# Os04g0685600 – Exocyst subunit Exo70 family protein in Oryza sativa

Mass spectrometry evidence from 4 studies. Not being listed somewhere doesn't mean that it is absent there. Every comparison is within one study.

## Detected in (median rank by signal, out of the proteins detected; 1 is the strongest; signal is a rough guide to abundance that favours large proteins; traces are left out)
shoot (Oryza sativa with Rhizoctonia solani) — no. 1800 of 4300 (1 study)
leaf — no. 2400 of 7000 (2 studies, 1700 to 3100)
shoot — no. 1900 of 4300 (1 study)
seed — no. 2300 of 6000 (1 study)
seedling — no. 2300 of 4200 (1 study)

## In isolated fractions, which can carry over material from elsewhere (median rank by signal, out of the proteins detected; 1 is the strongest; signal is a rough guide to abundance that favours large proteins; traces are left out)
shoot, extracellular vesicles (Oryza sativa with Rhizoctonia solani) — no. 480 of 3300 (1 study)
shoot, extracellular vesicles — no. 560 of 3900 (1 study)